Vitis vinifera RRM domain-containing protein (VIT_14s0066g00140)

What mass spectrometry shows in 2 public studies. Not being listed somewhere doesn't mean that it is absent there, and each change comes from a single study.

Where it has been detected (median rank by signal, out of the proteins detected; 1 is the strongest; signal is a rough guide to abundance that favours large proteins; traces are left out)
- leaf; #100 of 2900 (1 study)
- leaf (Vitis vinifera with Grapevine red blotch virus); #120 of 3000 (1 study)
- young leaf; #110 of 2400 (1 study)
- young leaf (Vitis vinifera with Grapevine red blotch virus); #110 of 2400 (1 study)
- leaf petiole (Vitis vinifera with Grapevine red blotch virus); #600 of 4000 (1 study)
- berry mesocarp; #630 of 1400 (1 study)
- leaf petiole; #1100 of 3900 (1 study)

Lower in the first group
- berry mesocarp of Niagara Rosada grapevine | veraison vs pre-veraison | 4.2x (n=3)
- berry mesocarp of Niagara Rosada grapevine | post-veraison vs pre-veraison | 4.1x (n=3)